**Plasmodium falciparum PF3D7_0914400, At4g15545-like C-terminal domain-containing protein**

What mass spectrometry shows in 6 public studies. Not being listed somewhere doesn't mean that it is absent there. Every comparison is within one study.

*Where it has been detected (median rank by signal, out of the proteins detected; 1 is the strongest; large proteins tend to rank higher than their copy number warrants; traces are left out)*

  cultured cells (Plasmodium falciparum with Homo sapiens) [rank 280 of 2500 (1 study)]
  gametocytes [rank 660 of 4300 (1 study)]
  cultured cells [rank 850 of 3800 (2 studies, 630 to 1100)]
  stage V gametocytes [rank 1100 of 2300 (1 study)]
  asexual blood stage (Plasmodium falciparum with Homo sapiens) [rank 2500 of 5900 (1 study)]

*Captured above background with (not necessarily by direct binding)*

  streptavidin pull-downs from Plasmodium falciparum PfPhIL1-BirA-GFP blood-stage parasites vs streptavidin pull-downs from Plasmodium falciparum 3D7 blood-stage parasites | PhIL1-BirA-GFP with biotin vs wild-type 3D7 with biotin | 4.5-fold (n=2)